Title: Arabidopsis thaliana ATP synthase subunit a, chloroplastic (atpI)

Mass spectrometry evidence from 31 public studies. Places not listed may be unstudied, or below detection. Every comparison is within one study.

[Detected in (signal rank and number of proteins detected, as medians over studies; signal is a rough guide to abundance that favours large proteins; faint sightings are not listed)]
- seedling (Arabidopsis thaliana with Actinacidiphila cocklensis): #320 of 2400 (1 study)
- seedling (Arabidopsis thaliana with Actinacidiphila bryophytorum): #380 of 2400 (1 study)
- rosette: #510 of 3800 (3 studies, 300 to 1000)
- seedling: #630 of 4300 (9 studies, middle half 330 to 1100)
- shoot: #1000 of 5200 (4 studies, 550 to 1300)
- whole plant: #1100 of 5600 (4 studies, 700 to 3700)
- leaf: #790 of 2600 (4 studies, 310 to 1500)
- root: #3500 of 7300 (2 studies, 3100 to 3900)
- seed: #5300 of 7800 (1 study)

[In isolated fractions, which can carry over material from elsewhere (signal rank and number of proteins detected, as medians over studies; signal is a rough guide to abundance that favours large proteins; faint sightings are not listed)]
- shoot, thylakoids: #80 of 2600 (1 study)
- leaf, thylakoid membranes: #83 of 1100 (3 studies, 82 to 140)
- leaf, thylakoid BN-PAGE band 3: #62 of 380 (1 study)
- leaf, thylakoid BN-PAGE band 1: #95 of 460 (1 study)
- leaf, thylakoid BN-PAGE band 2: #100 of 440 (1 study)
- chloroplasts: #510 of 3700 (1 study)

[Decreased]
- leaves of 28-day-old Arabidopsis thaliana plants | pNHP1 line vs wild type | 1.7× (n=3)
- leaves of 28-day-old Arabidopsis thaliana plants | pNHP2 line vs wild type | 2× (n=3)
- leaves of 5-week-old Arabidopsis thaliana Col-0 plants | 8 h high light vs normal light | 1.7× (n=4)
- seedlings of Arabidopsis thaliana Col-0 | gun1-101 clpc1 double mutant (20 days) vs wild type (11 days) | 3.2× (n=3)
- 6-day-old Arabidopsis thaliana Col-0 seedlings | lincomycin vs untreated, in Col-0 | quantified only in Col-0 control (n=3)
- whole Arabidopsis thaliana plants | var1-1 mutant vs wild type, under cold stress at 12 °C | quantified only in WT cold (n=3)
- Arabidopsis thaliana Col-0 plants | nitrogen starvation vs control with nitrogen | 3.5× (n=4)
- Arabidopsis thaliana plants | nitrogen starvation vs control with nitrogen, in atg5 knockout | 10× (n=4)
- Arabidopsis thaliana plants | carbon starvation vs control with carbon, in atg7 knockout | 1.8× (n=4)
- Arabidopsis thaliana plants | nitrogen starvation vs control with nitrogen, in atg7 knockout | 5.9× (n=4)
- Arabidopsis thaliana plants | nitrogen starvation vs control with nitrogen, in atg8 nine-gene mutant | quantified only in atg8 control (n=4)

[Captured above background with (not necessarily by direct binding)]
- anti-GFP pull-downs from three-week-old Arabidopsis thaliana plants | SWP73B-YFP pull-down vs YFP-only control | 4.2× (n=6)